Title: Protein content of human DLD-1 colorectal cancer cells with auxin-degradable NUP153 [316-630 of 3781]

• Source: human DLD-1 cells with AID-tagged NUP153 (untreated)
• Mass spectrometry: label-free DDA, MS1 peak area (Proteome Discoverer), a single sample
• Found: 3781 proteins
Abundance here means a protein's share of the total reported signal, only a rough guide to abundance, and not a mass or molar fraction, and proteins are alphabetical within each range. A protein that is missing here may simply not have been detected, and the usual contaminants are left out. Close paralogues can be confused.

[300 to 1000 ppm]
• AARS1
• ACAA1
• ACAA2
• ACAT2
• ACIN1
• ACO2
• ACTN1
• ACTR2
• ACTR3
• ADAR
• AGPS
• AHSA1
• AIMP1
• AKR1A1
• ALDH1B1
• ALDH2
• ALDH7A1
• ANP32A
• ANP32B
• AP2B1
• APEX1
• APRT
• ARCN1
• ARHGDIA
• ARPC1B
• ASNS
• ATP2A2
• ATP5PO
• BANF1
• BCAP31
• BCLAF1
• BTF3
• C1QBP
• CALU
• CAPNS1
• CAPZA1
• CAPZB
• CARS1
• CBX3
• CCAR2
• CD9
• CDC37
• CDC42
• CELF1
• CNBP
• COMT
• COPA
• CORO1A
• CORO1C
• COX4I1
• COX5A
• COX5B
• CRYZ
• CTSB
• CTTN
• CYB5B
• DAZAP1
• DDOST
• DDX21
• DEK
• DSG2
• DYNC1I2
• ECHS1
• EEF1B2
• EFTUD2
• EIF2A
• EIF2S2
• EIF3B
• EIF3D
• EIF3E
• EIF3F
• EIF3H
• EIF3I
• EIF3L
• EIF4B
• EIF4G1
• EIF5
• EIF5B
• EIF6
• ELAVL1
• EPB41L2
• ERP44
• ESD
• ESYT1
• ETFB
• FABP5
• FARSB
• FAT1
• FBL
• FDPS
• FH
• FKBP3
• FUBP3
• FUS
• G3BP1
• GDI2
• GFPT1
• GLUD1
• GOT1
• GOT2
• GSR
• GSTO1
• H1-2
• H1-4
• HADH
• HDGF
• HDLBP
• HMGN2
• HNRNPA0
• HNRNPD
• HNRNPDL
• HNRNPH3
• HNRNPUL2
• HUWE1
• IARS2
• INF2
• ITGB1
• ITGB4
• KARS1
• KHDRBS1
• KPNA2
• LASP1
• LIMA1
• LMAN1
• LONP1
• LRRC59
• MANF
• MAPRE1
• MCM4
• MCM5
• ME1
• MISP
• MYO1C
• NAMPT
• NAP1L4
• NME2
• NOLC1
• NPEPPS
• PAFAH1B2
• PAFAH1B3
• PDLIM1
• PKP3
• PLIN3
• PLXNB2
• PNP
• PNPT1
• POR
• PPIF
• PRDX4
• PRMT1
• PRPF8
• PSAP
• PSMA2
• PSMA3
• PSMA4
• PSMA5
• PSMB1
• PSMB2
• PSMB3
• PSMB5
• PSMB6
• PSMC2
• PSMC3
• PSMC5
• PSMD13
• PSMD14
• PSMD2
• PSMD3
• PSMD7
• PSME1
• PSME2
• PUF60
• PYCR1
• QARS1
• RAB1A
• RAB7A
• RANBP1
• RANGAP1
• RBBP7
• RBM14
• RCN1
• RNPEP
• RPL10
• RPL14
• RPL17
• RPL18A
• RPL22
• RPL23
• RPL23A
• RPL24
• RPL27
• RPL28
• RPL29
• RPL31
• RPL32
• RPL35
• RPL36
• RPLP0
• RPS14
• RPS15
• RPS17
• RPS23
• RPS24
• RPS25
• RPS29
• RSL1D1
• RTCB
• RTN4
• S100A10
• S100A14
• S100A16
• S100A6
• SARS1
• SDHA
• SEPTIN2
• SEPTIN7
• SEPTIN9
• SERPINB1
• SERPINH1
• SF1
• SF3A1
• SF3A3
• SF3B2
• SF3B3
• SFN
• SFXN1
• SLC12A2
• SLC1A5
• SLC25A24
• SLC2A1
• SLIRP
• SMC2
• SNRPD2
• SNRPF
• SNU13
• SNX2
• SPINT1
• SRP9
• SRRM2
• SRRT
• SRSF7
• SSBP1
• STOML2
• STRAP
• SUB1
• SYNCRIP
• TAGLN2
• TARDBP
• TBCA
• TCOF1
• TFRC
• THRAP3
• TJP2
• TMED10
• TNPO1
• TOMM40
• TPP2
• TPR
• TPT1
• TRA2B
• TRAP1
• TSN
• TST
• TTLL12
• TUBB4B
• TXNL1
• TXNRD1
• UGGT1
• UPF1
• UQCRC2
• USO1
• USP14
• USP5
• VAPA
• VDAC3
• WARS1
• YBX1
• YWHAB
• YWHAG
• YWHAH
• YWHAQ

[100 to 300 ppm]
• ACSL3
• AIFM1
• ATP5PD
• CPNE3
• CYC1
• DCTN2
• DDX46
• DLD
• DTYMK
• ERO1A
• GNB1
• GNB2
• HADHB
• HMGB3
• ITGA6
• KIF5B
• NAPRT
• NOP58
• NSUN2
• NUTF2
• PSMA7
• PSMC1
• RBBP4
• RPS28
• SARNP
• SCP2
• SKP1
• SNRPD3
• SRP14
• SRSF6
• SRSF9
• STAT1
• TPM3
• XRN2